**Cytochrome P450 monooxygenase CYP81E11 (CYP81E11) in Glycine max [Q2LAL0]**

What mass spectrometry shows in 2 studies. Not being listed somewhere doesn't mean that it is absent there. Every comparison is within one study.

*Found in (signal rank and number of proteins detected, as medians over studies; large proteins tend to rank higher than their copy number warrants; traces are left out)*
- root  #2200 of 5500 (1 study)
- leaf  #4800 of 7200 (1 study)

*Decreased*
- flooding (2 days) vs non-flooded, in wild type — roots including hypocotyl of 4-day-old soybean seedlings, cultivar Enrei — 2.5× (n=3)
- flooding (2 days) vs non-flooded, in mutant line — roots including hypocotyl of 4-day-old soybean seedlings, flooding-tolerant mutant line — 4.1× (n=3)